Macaca mulatta SERPINB8 (Serpin B8 isoform a)

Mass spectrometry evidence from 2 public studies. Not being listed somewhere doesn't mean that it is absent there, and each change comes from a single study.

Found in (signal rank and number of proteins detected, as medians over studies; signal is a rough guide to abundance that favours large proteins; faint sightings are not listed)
  pancreas [no. 350 of 5300 (1 study)]
  uterus [no. 510 of 4800 (1 study)]
  lung [no. 630 of 6200 (1 study)]
  stomach [no. 800 of 6600 (1 study)]
  spleen [no. 1000 of 6400 (1 study)]
  adrenal gland [no. 1300 of 7100 (1 study)]
  pituitary gland [no. 1400 of 7200 (1 study)]
  kidney [no. 1600 of 5900 (1 study)]
  skin of back [no. 1500 of 5300 (1 study)]
  thymus [no. 1800 of 6800 (1 study)]
  cecum [no. 1900 of 6500 (1 study)]
  facial skin [no. 1400 of 3400 (1 study)]
  hippocampus [no. 1800 of 5800 (1 study)]
  seminal plasma [no. 1100 of 1600 (1 study)]
  hypothalamus [no. 2900 of 6100 (1 study)]
  liver [no. 3100 of 4900 (1 study)]